== trhO – tRNA uridine(34) hydroxylase in Escherichia coli ==

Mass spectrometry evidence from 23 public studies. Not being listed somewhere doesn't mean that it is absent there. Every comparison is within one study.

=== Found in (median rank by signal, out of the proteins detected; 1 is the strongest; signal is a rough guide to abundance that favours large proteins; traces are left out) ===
  cultured cells (Escherichia coli with Escherichia virus T7)	#590 of 2700 (1 study)
  cultured cells	#940 of 2000 (16 studies, middle half 760 to 1100)
  cultured cells (Escherichia coli with Escherichia phage hildybeyeler)	#1400 of 2400 (1 study)

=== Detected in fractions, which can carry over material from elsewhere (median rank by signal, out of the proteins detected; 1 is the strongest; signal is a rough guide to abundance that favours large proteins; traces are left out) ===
  cultured cells, membrane vesicles	#400 of 1500 (1 study)
  cultured cells, membrane vesicles, gradient fraction 8	#490 of 2000 (1 study)

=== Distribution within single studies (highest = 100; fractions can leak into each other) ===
  fractions of cultured cells: membrane vesicles 100, membrane vesicles, gradient fraction 8 96, membrane vesicles, gradient fraction 10 78, membrane vesicles, gradient fraction 7 75, down to membrane vesicles, gradient fraction 4 51

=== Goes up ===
  uropathogenic Escherichia coli CFT073 cells grown in MOPS glucose minimal medium | aerobic vs anaerobic growth, wild type | 360× (n=3)
  Escherichia coli K-12 MG1655 cells grown in MOPS glucose minimal medium | aerobic vs anaerobic growth, wild type | 150× (n=3)
  Escherichia coli K-12 cells growing in LB | 45 min outgrowth vs stationary phase (0 min) | quantified only in 45 min (n=2)
  Escherichia coli K-12 cells growing in LB | 90 min outgrowth vs stationary phase (0 min) | quantified only in 90 min (n=2)
  Escherichia coli K-12 MG1655 cultures | lon E240K suppressor vs rnpA49 parent, both at 40 C | 2× (n=2)
  Escherichia coli K-12 MG1655 cultures | 5x rnpA49 amplification vs rnpA49 parent, both at 40 C | 1.3× (n=2)
  Escherichia coli BW25113 cells grown in M9 minimal medium | glucose plus casamino acids vs glucose only, wild type | 1.7× (n=3)
  Escherichia coli cells grown in M9 minimal medium | glucose plus casamino acids vs glucose only, strain LY177 | 2× (n=3)

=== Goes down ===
  Escherichia coli K-12 cells | editing-deficient IleRS vs wild-type IleRS, both with clpB deletion and valine added | 1.6× (n=4)
  Escherichia coli K-12 cells | editing-deficient IleRS vs wild-type IleRS, both with clpB deletion and norvaline added | 1.7× (n=4)
  Escherichia coli K-12 cells | valine added vs no addition, editing-deficient IleRS with clpB deletion | 1.9× (n=4)
  Escherichia coli K-12 cells | norvaline added vs no addition, editing-deficient IleRS with clpB deletion | 2.5× (n=4)
  Escherichia coli K-12 cells | norvaline added vs no addition, editing-deficient IleRS | 2× (n=4)
  Escherichia coli K-12 cultures grown in LB | carbon starvation (4 h in M9 salts without carbon) vs exponential growth in LB | 18× (n=2)
  Escherichia coli K-12 DH5α cells grown in M9LB medium | exponential phase vs lag phase | 2.6× (n=3)
  Escherichia coli K-12 DH5α cells grown in M9LB medium | early stationary phase vs exponential phase | 8.8× (n=3)
  OOPS interphase (protein-RNA adducts) from UV-cross-linked Escherichia coli K-12 DH5α cells grown in M9LB medium | exponential phase vs lag phase | 2.1× (n=3)
  OOPS interphase (protein-RNA adducts) from UV-cross-linked Escherichia coli K-12 DH5α cells grown in M9LB medium | early stationary phase vs exponential phase | 2.4× (n=3)
  Escherichia coli BLR(DE3) cells grown in Luria Bertani broth | stationary phase (22 h) vs exponential phase (3 h) | 8.9× (n=5)

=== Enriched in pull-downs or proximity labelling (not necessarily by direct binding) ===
  pull-downs from Escherichia coli MG1655 lysate with His-tag immobilized DXPS | DXPS pull-down vs blank control | quantified only in DXPS bait (n=3, technical repeats)